## Rptor (Regulatory-associated protein of mTOR) in Mus musculus

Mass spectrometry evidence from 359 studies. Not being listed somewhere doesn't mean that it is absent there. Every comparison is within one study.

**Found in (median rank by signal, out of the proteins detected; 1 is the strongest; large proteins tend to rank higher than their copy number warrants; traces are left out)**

  thalamus — #1200 of 8800 (1 study)
  MIN6 cells — #1400 of 8300 (1 study)
  muscle stem cells — #1400 of 6900 (1 study)
  blood myeloid cells — #1300 of 6000 (1 study)
  NSC-34 cells — #1400 of 6300 (1 study)
  cortical astrocytes — #1400 of 6500 (1 study)
  MH22a cells — #1500 of 6300 (1 study)
  embryo head — #1700 of 7400 (1 study)
  N9 microglia — #1600 of 6300 (1 study)
  B16-F10 cells — #1800 of 7400 (1 study)
  pancreatic cancer cells — #1800 of 7100 (1 study)
  hippocampal neurons — #1800 of 7300 (2 studies, 1500 to 2100)
  cortical neurons — #1700 of 6000 (5 studies, 1600 to 2600)
  ML-1 cells — #1900 of 7000 (1 study)
  heart left ventricle — #1600 of 5100 (1 study)
  brain endothelial cells — #1800 of 5800 (2 studies, 950 to 2600)
  dentate gyrus — #1600 of 4700 (1 study)
  prefrontal cortex — #1800 of 5600 (4 studies, 1200 to 2100)
  spinal cord stem cell cultures — #1700 of 4900 (1 study)
  nucleus accumbens — #1800 of 5400 (1 study)
  podocytes — #2200 of 7400 (1 study)
  lens fiber cells — #1200 of 2300 (1 study)
  spinal cord — #1800 of 4600 (2 studies, 1400 to 2200)
  brain — #2000 of 5800 (34 studies, middle half 1600 to 2600)
  corpus callosum — #1900 of 5100 (2 studies, 1500 to 2200)
  cerebral cortex — #2100 of 6300 (11 studies, middle half 1800 to 2300)
  pancreatic islets — #2500 of 8400 (3 studies, 2400 to 4000)
  kidney tubules — #2100 of 5600 (1 study)
  midbrain — #2000 of 5100 (1 study)
  hypothalamus — #2200 of 6000 (7 studies, 1400 to 4000)
  cardiomyocytes — #2200 of 5800 (2 studies, 2000 to 2400)
  C2C12 cells — #2200 of 6100 (2 studies, 1500 to 3000)
  anterior presomitic mesoderm — #2500 of 7500 (1 study)
  hippocampus — #2000 of 4900 (30 studies, middle half 1700 to 2700)
  somites — #2600 of 7500 (1 study)
  glomeruli — #3000 of 9700 (1 study)
  B cells — #2500 of 6800 (2 studies, 1400 to 3600)
  gastruloids — #2200 of 5000 (1 study)
  bEnd.3 cells — #2300 of 5300 (2 studies, 2300 to 2400)
  olfactory bulb — #2300 of 5200 (2 studies, 2000 to 2500)
  cortical neurons (Mus musculus with West Nile virus) — #2200 of 4800 (1 study)
  LLC cells — #2400 of 5500 (1 study)
  striatum — #2500 of 5700 (7 studies, 1200 to 2900)
  heart — #2200 of 4600 (10 studies, middle half 2100 to 3100)
  neocortex — #2400 of 5100 (1 study)
  frontal cortex — #2400 of 5400 (2 studies, 2400 to 2500)
  forebrain excitatory neurons — #2300 of 4700 (1 study)
  neural retina — #2700 of 6200 (2 studies, 2500 to 3000)
  posterior presomitic mesoderm — #3000 of 7400 (1 study)
  subcutaneous adipose tissue — #3200 of 8700 (1 study)
  forebrain — #3000 of 7600 (1 study)
  cultured hippocampal neurons — #2300 of 4400 (1 study)
  naive CD4+ T cells — #2400 of 4500 (1 study)
  lung fibroblasts — #3000 of 7100 (1 study)
  C2C12 myotubes — #2200 of 3800 (3 studies, 840 to 2600)
  visceral adipose tissue — #3400 of 8700 (1 study)
  B16 cells — #2700 of 5600 (1 study)
  hepatocytes — #3200 of 7700 (2 studies, 2400 to 4000)
  liver sinusoidal endothelial cells — #2900 of 6500 (1 study)
  BV-2 cells — #3100 of 7100 (2 studies, 1700 to 4400)
  embryo — #2800 of 5700 (1 study)
  head — #2800 of 5800 (1 study)
  testis — #3200 of 7200 (5 studies, 2400 to 4500)
  LM3 cells — #2800 of 5800 (1 study)
  colon epithelial cells — #3100 of 6800 (3 studies, 1900 to 4400)
  activated B cells — #3300 of 7800 (2 studies, 2600 to 4000)
  blood progenitor cells — #3400 of 8300 (1 study)
  mixed forebrain culture — #2200 of 3300 (1 study)
  primary neurons — #3600 of 9200 (1 study)
  cerebellum — #3000 of 6300 (6 studies, 2000 to 3700)
  NIH-3T3 cells — #3000 of 6200 (4 studies, 960 to 3800)
  liver endothelial cells — #2500 of 4100 (1 study)
  brown adipose tissue — #3000 of 6000 (5 studies, 1400 to 3300)
  induced regulatory T cells — #2400 of 3800 (1 study)
  pancreas — #3300 of 7000 (3 studies, 1800 to 4000)
  dorsal root ganglion — #3500 of 7900 (3 studies, 2400 to 3600)
  soleus muscle — #2800 of 5000 (3 studies, 2700 to 3200)
  microglia — #3400 of 7000 (5 studies, 2700 to 4300)
  astrocytes — #3400 of 6800 (2 studies, 2800 to 3900)
  neuroblastoma tumor — #3700 of 8200 (2 studies, 3400 to 4000)
  spinal cord neural stem cells — #3000 of 5400 (1 study)
  IMG microglial cells — #3600 of 7700 (2 studies, 3000 to 4200)
  cancer-associated fibroblasts — #3100 of 5500 (1 study)
  Th2 cells — #3500 of 7200 (2 studies)
  fibroblasts — #3300 of 6400 (2 studies, 3100 to 3500)
  T cells — #3400 of 6800 (2 studies, 3100 to 3700)
  liver — #3300 of 6200 (35 studies, middle half 2800 to 3900)
  mini-oocytes — #3300 of 6000 (1 study)
  spinal cord macrophages — #3800 of 8400 (1 study)
  cortico-hippocampal neurons — #2600 of 3800 (1 study)
  lung — #3400 of 6300 (11 studies, middle half 2900 to 4200)
  retinal progenitor cells — #2900 of 4700 (1 study)
  embryonic stem cells — #3100 of 5500 (12 studies, middle half 2800 to 3400)
  right ventricle — #3000 of 4900 (2 studies, 2700 to 3200)
  left atrium — #3100 of 5300 (2 studies, 2900 to 3300)
  neural stem cells — #2700 of 4000 (3 studies, 2100 to 3100)
  retina — #3000 of 4800 (7 studies, 620 to 3200)
  CD8+ T cells — #3700 of 6900 (6 studies, 2900 to 4500)
  diaphragm — #3500 of 6100 (1 study)
  right atrium — #3300 of 5500 (2 studies, 2900 to 3800)
  left ventricle — #3200 of 4900 (3 studies, 2700 to 3400)
  nucleus pulposus — #3000 of 4300 (1 study)
  lymph node T cells — #3800 of 7000 (1 study)
  thoracic aorta — #4000 of 7900 (1 study)
  gonadal adipose tissue — #3600 of 6400 (1 study)
  spermatogonia — #3900 of 7300 (1 study)
  Ba/F3 cells — #3300 of 5300 (2 studies, 2900 to 3700)
  preosteoclasts — #3400 of 5600 (1 study)
  embryonic fibroblasts — #3800 of 6800 (14 studies, middle half 3400 to 4200)
  primary myoblasts — #3600 of 6000 (1 study)
  tenocytes — #3700 of 6200 (1 study)
  cortex — #3400 of 5400 (2 studies, 2700 to 4100)
  cardiac outflow tract — #3700 of 6200 (1 study)
  splenic red pulp macrophages — #3800 of 6400 (1 study)
  bone marrow-derived macrophages — #3800 of 6300 (5 studies, 2600 to 4200)
  Hepa 1-6 cells — #4200 of 7800 (1 study)
  intestinal epithelial cells — #4000 of 7300 (1 study)
  adipose tissue — #3800 of 6500 (1 study)
  ovary — #3900 of 6900 (2 studies, 3200 to 4600)
  distal colon — #3700 of 6000 (1 study)
  lung adenocarcinoma cells — #3600 of 5500 (1 study)
  hepatoma cells — #4500 of 8600 (1 study)
  immortalized bone marrow-derived macrophages — #3400 of 5100 (3 studies, 3000 to 4300)
  Neuro-2a cells — #4100 of 7200 (2 studies, 3200 to 5000)
  mIMCD3 cells — #3600 of 5400 (1 study)
  kidney — #3900 of 6300 (10 studies, middle half 3200 to 4300)
  gonadal white adipocytes — #4300 of 7600 (1 study)
  spleen — #4500 of 8300 (5 studies, 3500 to 6100)
  immortalized macrophages — #3500 of 4900 (1 study)
  RAW264.7 cells — #3600 of 5300 (3 studies, 3400 to 4100)
  subcutaneous white adipose tissue — #3900 of 6100 (3 studies, 3800 to 5100)
  bone marrow inflammatory monocytes — #4100 of 6700 (1 study)
  ileum — #4000 of 6100 (1 study)
  AML cells — #3800 of 5600 (1 study)
  kidney glomerulus — #4700 of 8800 (1 study)
  intestine — #4000 of 6200 (2 studies, 2800 to 5200)
  cultured microglia — #4300 of 7000 (1 study)
  large intestine — #4400 of 7300 (1 study)
  sciatic nerve — #4300 of 7000 (3 studies, 4100 to 4600)
  proximal colon — #4000 of 5900 (1 study)
  γδT17 cells — #4100 of 6100 (1 study)
  cytotoxic T cells — #4400 of 6800 (3 studies, 2600 to 4500)
  spermatocytes — #4400 of 7000 (1 study)
  J774A.1 cells — #4200 of 5900 (1 study)
  thymus — #4800 of 7900 (2 studies, 4600 to 5000)
  CD4+ T cells — #4600 of 7200 (4 studies, 2400 to 4900)
  pluripotent stem cells — #4600 of 7000 (1 study)
  stomach — #4800 of 7700 (3 studies, 3900 to 5700)
  bone marrow — #4800 of 7600 (2 studies, 4100 to 5600)
  MutuDC cells — #4500 of 6400 (1 study)
  peritoneal macrophages — #4600 of 6800 (1 study)
  colon — #5600 of 9400 (2 studies, 5000 to 6200)

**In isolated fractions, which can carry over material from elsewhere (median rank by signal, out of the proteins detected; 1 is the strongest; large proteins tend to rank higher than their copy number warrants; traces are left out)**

  brain endothelial cells, extracellular vesicles — #760 of 4900 (1 study)
  cerebral cortex, synaptoneurosomes — #1200 of 8600 (1 study)
  hippocampus, cytosol — #1200 of 7800 (1 study)
  cerebral cortex, cytosol — #1400 of 8200 (1 study)
  hippocampus, synaptosomes — #1300 of 6600 (2 studies, 710 to 1900)
  C2C12 cells, cytoplasm — #1400 of 6900 (1 study)
  cerebral cortex, synaptosomes — #1600 of 8100 (1 study)

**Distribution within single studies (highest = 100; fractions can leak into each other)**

  brain 100, liver 44, kidney 36
  brain 100, liver 55, kidney 53
  brain 100, skeletal muscle 68, lung 58, spleen 54, down to liver 33
  dorsal spinal cord 100, dorsal root ganglion 93, sciatic nerve 66, paw skin 45
  fractions of neural stem cells: cytosol 100, whole 76, nucleus 46

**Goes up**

  DSS colitis day 80 vs healthy [decellularized extracellular matrix of colon from mice]: quantified only in DSS day 80 (n=5)
  mTOR inhibitor (48 h) vs untreated [mouse E14 embryonic stem cells]: 1.6-fold (n=3)
  heterozygous Chchd10 mutant knock-in vs wild type [heart tissue of mice]: 1.7-fold (n=4)
  Alpk3 W1538X mutant (control AAV9) vs wild type [hearts of adult C57BL/6J mice]: 1.7-fold (n=5)
  hepatocyte-specific Atg7 knockout vs control [cytoplasmic fraction of livers from 3-month-old C57BL/6 mice]: 1.7-fold
  fast food-mimicking diet vs low-fat diet, both at 22 °C for 24 weeks [liver of adult male mice]: 1.7-fold (n=6)
  Cln3Δex7/8 homozygous vs control, at 3 months of age [acutely isolated (CD11b MACS) microglia from mice]: 1.6-fold (n=5)
  4F mini-oocytes (day 21) vs in vivo fully grown oocytes [oocyte-like cells (mini-oocytes) induced in culture from mouse embryonic stem cells vs fully grown oocytes collected from ovaries of mice]: 1.8-fold (n=3)
  8F mini-oocytes (day 21) vs in vivo fully grown oocytes [oocyte-like cells (mini-oocytes) induced in culture from mouse embryonic stem cells vs fully grown oocytes collected from ovaries of mice]: 2.7-fold (n=3)

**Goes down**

  wild-type C. rodentium-attached cells (6 dpi) vs uninfected [EpCAM+ colonic epithelial cells sorted from distal colon of C57BL/6 mice]: 1.6-fold (n=3)
  CRM12 C. rodentium-attached cells (6 dpi) vs uninfected [EpCAM+ colonic epithelial cells sorted from distal colon of C57BL/6 mice]: 1.7-fold (n=3)
  LPS (6 h) vs untreated [immortalized mouse macrophages (wild type)]: 8.8-fold (n=3)
  LPS (24 h) vs untreated [immortalized mouse macrophages (wild type)]: 1.7-fold (n=3)
  wild-type Citrobacter rodentium infection vs uninfected [intestinal epithelial cells isolated from the colon of mice]: 1.3-fold (n=2)
  osmotic stress (sucrose 450 mosm/L, 24 h) vs control medium, both mock transfected [mouse embryonic fibroblast (MEF) cells]: quantified only in mock control (n=5)

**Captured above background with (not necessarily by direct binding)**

  LysoTag lysosome IP vs mock IP, wild-type VPS35 [anti-HA pull-downs from immortalized mouse embryonic fibroblasts]: 8.7-fold (n=6)
  LysoTag lysosome IP vs mock IP, VPS35 D620N [anti-HA pull-downs from immortalized mouse embryonic fibroblasts]: 18-fold (n=6)
  LysoTag lysosome IP vs mock IP [anti-HA pull-downs from homozygous VPS35 D620N knock-in mouse embryonic fibroblasts]: 6.7-fold (n=6)
  TMEM192-3xHA Lyso-IP vs TMEM192-2xFlag control IP [lysosomal immunoprecipitates from doxycycline-inducible Cas9 mouse embryonic fibroblasts expressing TMEM192 tags]: 2.7-fold (n=4)
  mTOR-OST pull-down vs wild-type untagged pull-down, both with IL-15 plus IL-18 for 15 min [Strep-Tactin pull-downs from in vitro activated primary NK cells of mTOR-One-Strep-tag knock-in mice vs Strep-Tactin pull-downs from in vitro activated primary NK cells of wild-type mice (untagged control)]: 500-fold (n=3)

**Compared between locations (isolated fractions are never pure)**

  MoVes vs large EVs [extracellular vesicles from mouse 4T1 breast cancer cells]: 1.5-fold lower (n=3)
  brain capillary fraction vs whole brain lysate [Mus musculus]: 1.8-fold lower (n=4)
  isolated brain endothelial cells vs full brain tissue [Mus musculus]: 4.6-fold lower (n=4)
  kidney vs brain [Mus musculus]: 2.8-fold lower (n=2)
  kidney vs brain [Mus musculus]: 1.9-fold lower (n=2)
  liver vs brain [Mus musculus]: 2.3-fold lower (n=2)
  liver vs brain [Mus musculus]: 1.9-fold lower (n=2)
  nucleus vs whole cell input [mouse neural stem cells]: 1.5-fold lower (n=4)
  nucleus vs cytosol [mouse neural stem cells]: 2.2-fold lower (n=4)

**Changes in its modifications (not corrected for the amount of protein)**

  S696 phosphorylation (Q8K4Q0): BCNU and auranofin (2 h) vs untreated, both stimulated with insulin [3T3-L1 adipocytes differentiated in culture from fibroblasts]: 4.3-fold higher (n=4)
  S719 phosphorylation (Q8K4Q0): 4OHT induction of cRAF-ErT2 (2 h) vs non-induced, both with DMSO [Erk1-knockout, Erk2-null mouse embryonic stem cells expressing analogue-sensitive Erk2 Q103A and inducible cRAF-ErT2]: 3.3-fold higher (n=3)
  S719 phosphorylation (Q8K4Q0): 1-NM-PP1 vs DMSO pretreatment, both with 4OHT induction [Erk1-knockout, Erk2-null mouse embryonic stem cells expressing analogue-sensitive Erk2 Q103A and inducible cRAF-ErT2]: 3.1-fold lower (n=3)
  S722 phosphorylation (Q8K4Q0): chronic insulin vs untreated, both insulin-stimulated [mouse 3T3-L1 adipocytes differentiated in culture]: 2.2-fold lower (n=4)
  S722 phosphorylation (Q8K4Q0): antimycin A vs untreated, both insulin-stimulated [mouse 3T3-L1 adipocytes differentiated in culture]: 2.5-fold higher (n=4)
  S722 phosphorylation (Q8K4Q0): ruxolitinib and EPO vs EPO alone, wild-type JAK2 [mouse Ba/F3 pro-B cells expressing JAK2]: 1.6-fold lower (n=4)
  S722 phosphorylation (Q8K4Q0): MEK inhibitor vs DMSO [mouse Ba/F3 pro-B cells expressing JAK2 V617F]: quantified only in MEK inhibitor (n=4)
  S722 phosphorylation (Q8K4Q0): wild-type ULK1 vs kinase-dead ULK1 [mouse embryonic fibroblast lysate immobilized on beads, on-bead in vitro kinase assay]: 11-fold lower (n=3)
  S722 phosphorylation (UID6125): 1 Gy X-rays vs unirradiated, 5 min after irradiation [mouse IB10 embryonic stem cells]: 1.5-fold higher (n=6)
  S722 phosphorylation (Q8K4Q0): 450 mOsm/l medium vs 350 mOsm/l control, both at 37 °C [quiescent primary lung fibroblasts from mice, grown to confluence in culture]: 2-fold higher (n=2)
  S859 phosphorylation (Q8K4Q0): LY2090314 (100 nM, 20 min) vs DMSO [mouse 3T3-L1 adipocytes differentiated in culture]: 6.7-fold lower (n=4)
  S859 phosphorylation (Q8K4Q0): chronic insulin vs untreated, both insulin-stimulated [mouse 3T3-L1 adipocytes differentiated in culture]: 1.8-fold lower (n=4)
  S859 phosphorylation (Q8K4Q0): TNF vs untreated, both insulin-stimulated [mouse 3T3-L1 adipocytes differentiated in culture]: 1.7-fold lower (n=4)
  S859 phosphorylation (Q8K4Q0): antimycin A vs untreated, both insulin-stimulated [mouse 3T3-L1 adipocytes differentiated in culture]: 1.6-fold lower (n=4)
  S859 phosphorylation (Q8K4Q0): dexamethasone vs untreated, both unstimulated [mouse 3T3-L1 adipocytes differentiated in culture]: 1.8-fold lower (n=4)
  S859 phosphorylation (Q8K4Q0): 24 h of epiblast-like cell induction vs untreated [mouse embryonic stem cells (E14TG2a) differentiated towards epiblast-like cells]: 9.8-fold higher (n=4)
  S859 phosphorylation (Q8K4Q0): 72 h of epiblast-like cell induction vs untreated [mouse embryonic stem cells (E14TG2a) differentiated towards epiblast-like cells]: 7.7-fold higher (n=4)
  S859 phosphorylation (Q8K4Q0): day 3 vs day 1 after plating, Erk1 R84H [mouse NIH3T3 cell clones stably expressing human Erk1]: 4.9-fold lower (n=3)
  S859 phosphorylation (Q8K4Q0): day 3 vs day 1 after plating, Erk1 R84S [mouse NIH3T3 cell clones stably expressing human Erk1]: 3.3-fold lower (n=3)
  S863 phosphorylation (Q8K4Q0): insulin stimulation vs no insulin, both untreated [3T3-L1 adipocytes differentiated in culture from fibroblasts]: 1.9-fold higher (n=4)
  S863 phosphorylation (Q8K4Q0): insulin (100 nM, 10 min) vs no insulin, in control cells [mouse 3T3-L1 adipocytes differentiated in culture]: 2.1-fold higher (n=6)
  S863 phosphorylation (Q8K4Q0): insulin (100 nM, 10 min) vs no insulin, in dexamethasone-treated cells [mouse 3T3-L1 adipocytes differentiated in culture]: 2.7-fold higher (n=4)
  S863 phosphorylation (Q8K4Q0): insulin (100 nM, 10 min) vs no insulin, in TNF-treated cells [mouse 3T3-L1 adipocytes differentiated in culture]: 2.9-fold higher (n=4)
  S863 phosphorylation (Q8K4Q0): insulin (100 nM, 10 min) vs no insulin, in MPQ-treated cells [mouse 3T3-L1 adipocytes differentiated in culture]: 2-fold higher (n=4); this study has 4 more such comparisons
  S877 phosphorylation (Q8K4Q0): insulin stimulation vs no insulin, both untreated [3T3-L1 adipocytes differentiated in culture from fibroblasts]: 1.8-fold higher (n=4)
  S877 phosphorylation (Q8K4Q0): TrkC D240A;D242A knock-in vs wild type [cortex of 4-6 week-old mice]: 1.6-fold lower (n=4)
  S887 phosphorylation (Q8K4Q0): insulin (100 nM, 10 min) vs no insulin, in control cells [mouse 3T3-L1 adipocytes differentiated in culture]: 2.6-fold higher (n=6)